# Double-stranded DNA-binding domain containing protein (Tc00.1047053507077.50) in Trypanosoma cruzi

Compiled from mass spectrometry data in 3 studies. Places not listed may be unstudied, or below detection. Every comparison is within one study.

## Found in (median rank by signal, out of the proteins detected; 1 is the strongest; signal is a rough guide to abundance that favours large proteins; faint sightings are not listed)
- cultured cells  #670 of 1900 (1 study)
- trypomastigotes  #1200 of 3400 (1 study)
- amastigotes  #1500 of 4700 (1 study)
- cultured cells  #1200 of 2600 (2 studies, 680 to 1800)
- cultured cells (Trypanosoma cruzi with Rattus norvegicus)  #1800 of 3100 (1 study)

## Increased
- amastigote vs epimastigote stage, in Trypanosoma cruzi CL Brener parasites: 5.5x (n=8)

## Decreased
- metacyclic trypomastigotes vs epimastigotes, in Trypanosoma cruzi Sylvio X10 metacyclic trypomastigotes purified from culture vs Trypanosoma cruzi Sylvio X10 epimastigotes from axenic culture: 1.6x (n=4)
- cell-derived trypomastigotes vs epimastigotes, in Trypanosoma cruzi Sylvio X10 cell culture-derived trypomastigotes from infected H9-C2 cardiomyocyte cultures vs Trypanosoma cruzi Sylvio X10 epimastigotes from axenic culture: 1.6x (n=4)